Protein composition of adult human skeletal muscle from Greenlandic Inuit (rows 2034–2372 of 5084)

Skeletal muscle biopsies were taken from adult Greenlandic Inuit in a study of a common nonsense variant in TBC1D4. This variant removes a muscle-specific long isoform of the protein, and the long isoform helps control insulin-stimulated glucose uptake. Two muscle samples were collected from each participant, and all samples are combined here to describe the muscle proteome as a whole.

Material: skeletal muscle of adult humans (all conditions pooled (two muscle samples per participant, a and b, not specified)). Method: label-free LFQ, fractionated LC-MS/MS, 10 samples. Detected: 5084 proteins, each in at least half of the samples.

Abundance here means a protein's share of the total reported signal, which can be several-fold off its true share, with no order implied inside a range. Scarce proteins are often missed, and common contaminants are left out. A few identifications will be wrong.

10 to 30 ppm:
A0A1B0GVL4; AARSD1; AASDHPPT; ABCE1; ABHD10; ACAD8; ACP2; ACSF2; ACSF3; AGPAT3; AIMP1; ALDH1L2; ALDH7A1; ANAPC4; ANO10.
ANXA1; ANXA3; AOC3; AP2B1; APEX1; APOD; AQP4; ARHGAP35; ARHGEF4; ARL8B; ARPC4; ART3; ASAH1; ASB2; ASCC2.
ASPA; ATAD1; ATAD3A/ATAD3B; ATE1; ATM; ATP1B3; ATP1B4; ATP6V1A; ATXN2L; BDH1; BLMH; BPGM; C2; CAMKK2; CAPNS1.
CARM1; CD163; CD38; CD81; CD99L2; CDC42; CDKAL1; CEP152; CEP170B; CES2; CHD1; CISD2; CKAP4; CLASRP; CLPX.
COL13A1; COL5A2; COL6A5; COL9A1; COPB2; COPS5; CP; CSK; CSNK2A1/CSNK2A3; CTBP1; CTNND1; CTSB; CUL2; CUX1; CWC22.
DBT; DCTN4; DCTPP1; DCUN1D2; DDX21; DENND1A; DERA; DHCR24; DIS3L2; DMAC2L; DNAH17; DNAJC3; DNAJC8; DNM2; DPP4.
DYRK1A; ECHDC3; ECM1; EFCAB6; EIF1AY; EIF2AK2; EIF2D; EIF3D; EIF3G; EIF3I; EIF4A1; EIF4E; ELAVL1; ELOB; ERI3.
ESYT1; ETF1; EXOC8; EXOSC9; FAM120A; FAM193B; FARP1; FBXO33; FBXO45; FERMT2; FERMT3; FIS1; FN3K; FNTB; FSD2.
FTL; G3BP1; G3BP2; GAA; GAS2L1; GMPPB; GNAI2; GNB1L; GNB2; GNPDA1; GPR89B/GPR89A; GRB2; GSPT1; GSTM1; GTF2I.
GTPBP1; HARS1; HAUS8; HBS1L; HDHD2; HDLBP; HERC4; HGH1; HINT3; HLA-A; HNRNPA3; HSPBP1; HSPH1; IGHV3-49; IGKV1D-39/IGKV1-39.
INAVA; IQGAP1; ITGB1; ITIH3; ITPR1; KANK1; KANK3; KHSRP; KIF1C; KIF21A; KIF2A; KLHL31; KMT2B; KPNA1; KTN1.
KYAT3; LCMT1; LDHD; LIMCH1; LLGL1; LPCAT3; LRBA; MAP1A; MAP2K3; MATR3; MAVS; MCCC1; MCCC2; MICAL1; MLEC.
MRPL37; MRRF; MSC; MTHFS; MTR; MUC19; MYH10; MYO16; MYO1B; NAA30; NBEAL2; NCOR2; NDUFAB1; NFXL1; NIF3L1.
NLRC3; NLRX1; NNMT; NOTCH3; NR5A2; NUP133; OCIAD1; OLFML3; OTULIN; OXCT1; PARN; PARP1; PARP14; PBDC1; PCBD2.
PCLO; PCNA; PDE5A; PDIA4; PDK1; PDK3; PEPD; PHF20L1; PIGU; PIK3CB; PIN4; PKD1L2; PKN1; PLCD1; PLIN1.
PLPBP; PNPLA7; POM121C; PPA1; PPFIBP1; PPIB; PPID; PPIL1; PPP2R3A; PPP3CA; PPP5C; PRDX4; PRKRA; PRMT1; PRPF3.
PRPSAP1; PRUNE1; PSMD12; PSMD4; QARS1; RAB18; RAD23A; RBM39; RBM8A; RECQL; RELA; RIGI; RILP; RINT1; RNF10.
RNF170; RPL36AL; RPS10-NUDT3; RPS28; RPS5; RPS6KA5; RRAD; RSC1A1; RTCB; RTN1; RYR3; SARNP; SBF2; SCRIB; SDR39U1.
SEC11A; SEMA3C; SERPIND1; SERPING1; SETD3; SF3B1; SH3BP5L; SHANK1; SKIC3; SLC25A1; SLC25A24; SLC25A6; SLC27A1; SLC37A4; SMPX.
SMTN; SNRNP200; SOWAHB; SPRYD4; SPTBN4; SRP72; SRSF1; SSPN; SSR4; STEAP3; STK38L; STOM; STRAP; STRIP2; STYXL2.
SUPT16H; SYNJ2BP; TASOR; TATDN1; TBC1D4; TBRG4; TCF20; TECTA; TFB2M; TFRC; TG; THBS1; THBS4; THSD4; TIMM44.
TINAGL1; TJP1; TMCO1; TMLHE; TMOD3; TNXB; TRAPPC9; TRPT1; TXNDC17; TXNRD3; UBA2; UBAC1; UCHL1; USP42; USP47.
USP9Y; VKORC1L1; VPS35; VPS35L; WDR11; WFS1; XPO1; YBX1; ZNF703.